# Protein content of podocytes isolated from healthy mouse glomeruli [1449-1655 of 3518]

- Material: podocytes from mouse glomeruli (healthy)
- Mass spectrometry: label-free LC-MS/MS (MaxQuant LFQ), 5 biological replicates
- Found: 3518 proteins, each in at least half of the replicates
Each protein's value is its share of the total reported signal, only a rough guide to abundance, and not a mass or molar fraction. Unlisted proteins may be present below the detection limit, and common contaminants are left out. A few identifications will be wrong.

symbol	amount (ppm)	found_in
Tmtc3	63	5/5
Nars1	63	5/5
Thoc2	63	5/5
Tomm40	63	5/5
Trnt1	63	5/5
Pds5a	63	5/5
Sh2d4a	63	5/5
Dmd	63	5/5
Alcam	62	5/5
Prep	62	5/5
Edc4	62	5/5
Rab12	62	5/5
Nmt1	62	5/5
Sh3glb1	62	5/5
Prkag1	62	5/5
Nhlrc2	62	5/5
Cttnbp2	62	5/5
Lrch1	62	5/5
Triobp	62	5/5
Wasl	61	5/5
Cox6c	61	5/5
Asah1	61	5/5
Ildr2	61	5/5
Abi1	61	5/5
Eif4g2	61	5/5
Sumo2	61	5/5
Psmd7	61	5/5
Eif5b	61	5/5
Snx12	61	5/5
Prpf40a	61	5/5
Uqcrb	60	5/5
Atad1	60	5/5
Camk2d	60	5/5
Nae1	60	5/5
Pkp4	60	5/5
Atad3a	60	5/5
Sec62	60	5/5
Nudc	60	5/5
Fhl1	60	3/5
Inf2	60	5/5
Acp6	60	5/5
Araf	60	5/5
Atxn10	59	5/5
Nup133	59	5/5
Snu13	59	5/5
Cox5b	59	5/5
Ppa2	59	5/5
Clasp1	59	5/5
Arhgap23	59	5/5
Dhrs4	59	5/5
Exoc2	59	5/5
Pdhx	59	5/5
Eif4b	59	5/5
Eif3g	59	5/5
Cul4a	59	5/5
Trappc8	59	5/5
Ranbp1	59	5/5
Dnajb4	58	5/5
Tcof1	58	5/5
Dctn3	58	5/5
C3	58	5/5
Phgdh	58	3/5
Suox	58	5/5
Srrm1	58	5/5
Q91V76	58	5/5
Ncbp1	58	5/5
Dad1	57	5/5
Ptpn21	57	5/5
Hmga1	57	5/5
Mon2	57	5/5
Clptm1	57	5/5
Hmgcl	57	5/5
Cnbp	57	5/5
Snap23	57	5/5
Jup	57	4/5
Eif4h	57	5/5
Eif3j1/Eif3j2	57	5/5
Nipsnap1	57	5/5
Txndc12	56	5/5
Prkaa1	56	5/5
Emc3	56	5/5
Tfam	56	4/5
Napg	56	5/5
Ptpn1	56	5/5
Nfs1	56	5/5
Oxsr1	56	5/5
H1-1	56	5/5
Man1a2	56	5/5
Sec11a	56	5/5
Eif2a	56	5/5
Hspe1	56	5/5
St3gal6	56	5/5
Zfr	55	5/5
Ptk7	55	5/5
Bag5	55	5/5
Tom1	55	5/5
Cops3	55	5/5
Gbe1	55	5/5
Nub1	55	5/5
Stx7	55	5/5
Ppp3ca	55	5/5
Scarb2	55	5/5
Parp4	55	5/5
Arl8b	54	5/5
Stag1	54	5/5
Dpysl3	54	4/5
Arhgef7	54	5/5
Hnrnpdl	54	4/5
Bzw1	54	5/5
Ephx2	54	5/5
Srrm2	54	5/5
Stoml2	54	5/5
Gfm1	54	5/5
Pcmt1	54	5/5
Eif4e	54	5/5
Pcyt1a	54	5/5
Ndufa12	53	4/5
Mtss1	53	5/5
Git1	53	5/5
Eif6	53	5/5
Gatm	53	5/5
Tapbp	53	5/5
Plekhf1	53	5/5
Smu1	53	5/5
Anpep	53	5/5
Cnpy4	53	5/5
Plscr1	53	5/5
Eif1a	53	5/5
Prkar1a	53	5/5
Os9	53	5/5
Lrrc47	52	5/5
Ppid	52	5/5
Elob	52	5/5
Ctnnb1	52	3/5
Nme1	52	5/5
Hsdl1	52	5/5
Vps13c	52	5/5
Cpsf6	52	5/5
Ykt6	52	5/5
Atp5mg	52	5/5
Copz1	52	5/5
Ndufs5	52	5/5
Galnt2	52	5/5
Pbrm1	52	5/5
Tmem201	51	5/5
Naa15	51	5/5
Tspan2	51	4/5
Uba3	51	5/5
Adprh	51	5/5
Taf15	51	4/5
Usp39	51	5/5
Erbin	51	5/5
Atp6v1c1	51	5/5
Ghitm	51	5/5
Hsph1	51	5/5
Slc25a10	51	5/5
Fkbp2	50	5/5
Wasf2	50	5/5
Ndufb5	50	5/5
Bclaf1	50	5/5
Tanc1	50	5/5
Ppt1	50	5/5
Plat	50	5/5
Pigs	50	5/5
App	50	5/5
Ahsa1	50	5/5
Sltm	50	5/5
Arhgef1	49	5/5
Slc25a1	49	5/5
Ndufs7	49	4/5
Sub1	49	5/5
Btf3l4	49	5/5
Nrm	49	5/5
Tbl1x	49	5/5
Hnrnph2	49	5/5
Xrn2	49	5/5
Tcea1	49	5/5
Ppp2r5a	49	5/5
Myef2	49	5/5
Ndufs6	49	5/5
Scin	48	3/5
Myl3/Myl1	48	5/5
Hspb1	48	4/5
Ppm1g	48	5/5
Snx3	48	5/5
Apeh	48	5/5
Nploc4	48	5/5
Ipo7	48	5/5
Pnp	48	5/5
Clip2	48	5/5
Psmb7	48	5/5
Folh1	48	3/5
Fndc3b	47	5/5
Fkbp8	47	5/5
Tollip	47	5/5
Plscr2	47	4/5
H2ac21	47	3/5
Gpd1l	47	5/5
Chtop	47	5/5
Smarce1	47	5/5
Nup160	47	5/5
Prrc2c	47	5/5
Cavin3	47	4/5
Thumpd1	47	5/5
Plin3	47	5/5
Dab2	47	5/5
Sptlc2	46	5/5